**TGM2, Transglutaminase 2 in Sus scrofa**

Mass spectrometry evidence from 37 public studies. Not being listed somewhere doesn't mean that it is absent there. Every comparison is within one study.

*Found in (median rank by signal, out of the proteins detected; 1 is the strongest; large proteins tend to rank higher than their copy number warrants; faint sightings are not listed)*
lung: no. 6 of 2800 (2 studies, 5 to 8)
lung: no. 14 of 4200 (2 studies, 10 to 18)
lung lower lobe: no. 16 of 3200 (1 study)
lung upper lobe: no. 17 of 2900 (1 study)
endometrium: no. 25 of 5100 (1 study)
small intestine submucosa: no. 27 of 1300 (1 study)
airway leukocytes: no. 42 of 2400 (1 study)
left atrium: no. 80 of 5200 (1 study)
artery: no. 51 of 2100 (1 study)
right atrium: no. 140 of 5200 (1 study)
granulosa cells: no. 150 of 3700 (2 studies, 68 to 230)
IPEC-J2 cells (Sus scrofa with Salmonella enterica): no. 120 of 2100 (1 study)
left ventricle: no. 190 of 5000 (1 study)
IPEC-J2 cells: no. 130 of 2000 (1 study)
right ventricle: no. 210 of 5000 (1 study)
heart: no. 110 of 1400 (1 study)
heart: no. 160 of 2400 (1 study)
vocal fold: no. 140 of 1600 (1 study)
heart left ventricle: no. 220 of 2400 (2 studies, 120 to 310)
longissimus dorsi muscle: no. 410 of 5100 (1 study)
breast: no. 300 of 2200 (1 study)
pituitary gland: no. 590 of 6400 (1 study)
pancreatic ductal organoids: no. 700 of 8300 (1 study)
glomerulus: no. 330 of 1400 (1 study)
kidney: no. 540 of 3300 (1 study)
skeletal muscle: no. 460 of 1900 (2 studies, 300 to 620)
liver: no. 670 of 3700 (2 studies, 490 to 850)
oocytes: no. 530 of 1700 (1 study)
proximal colon: no. 850 of 3500 (1 study)
peripheral blood mononuclear cells: no. 770 of 2800 (1 study)
anterior pituitary cells: no. 1200 of 6400 (1 study)
stomach fundus: no. 920 of 2400 (1 study)
pancreas: no. 2100 of 6500 (2 studies, 1800 to 2500)
stomach pylorus: no. 1500 of 3000 (1 study)
fermented sausage (Sus scrofa with Lactococcus lactis): no. 1200 of 1900 (1 study)
caudate nucleus: no. 2500 of 5100 (1 study)
cerebral cortex: no. 2400 of 4600 (1 study)
cecum: no. 2300 of 3500 (1 study)

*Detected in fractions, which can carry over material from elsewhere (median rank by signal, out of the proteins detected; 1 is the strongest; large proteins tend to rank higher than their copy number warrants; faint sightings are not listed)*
heart, extracellular matrix: no. 24 of 530 (1 study)
artery, decellularized extracellular matrix: no. 56 of 2400 (1 study)
adrenal cortex, extracellular matrix: no. 10 of 72 (1 study)
stomach, decellularized extracellular matrix: no. 36 of 310 (1 study)
esophagus, decellularized extracellular matrix: no. 20 of 93 (1 study)
small intestine, decellularized extracellular matrix: no. 41 of 320 (1 study)
small intestine, extracellular matrix: no. 65 of 700 (1 study)
stomach, extracellular matrix: no. 62 of 560 (1 study)
breast, decellularized extracellular matrix: no. 140 of 1300 (1 study)
gastric parietal cells, tubulovesicles: no. 260 of 2400 (1 study)
liver, microsomes: no. 280 of 1800 (1 study)
gastric parietal cells, stimulation-associated vesicles: no. 430 of 2400 (1 study)

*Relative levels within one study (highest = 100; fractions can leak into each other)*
left atrium 100, right atrium 72, right ventricle 45, left ventricle 41
proximal colon 100, jejunum 55, distal colon 55

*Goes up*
skeletal muscle (tibialis cranialis) of 3.5-month-old pigs; Duchenne muscular dystrophy model (DMD exon 52 deletion) vs wild type: 4.4× (n=3)

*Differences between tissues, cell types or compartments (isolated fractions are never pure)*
gastrointestinal mucus of adult pig; jejunum vs proximal colon: 1.8× lower (n=3)